**CYC1 Cytochrome c1, Macaca fascicularis**

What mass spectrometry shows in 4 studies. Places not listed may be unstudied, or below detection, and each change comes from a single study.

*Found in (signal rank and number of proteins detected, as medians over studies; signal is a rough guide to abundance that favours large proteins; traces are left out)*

• cerebral cortex  rank 370 of 5300 (1 study)
• spinal cord  rank 460 of 5200 (1 study)
• sperm  rank 430 of 1500 (1 study)
• liver  rank 1000 of 4300 (1 study)

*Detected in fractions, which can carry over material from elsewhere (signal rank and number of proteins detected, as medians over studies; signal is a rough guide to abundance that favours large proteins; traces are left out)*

• cerebral cortex, synaptosomes  rank 350 of 7900 (1 study)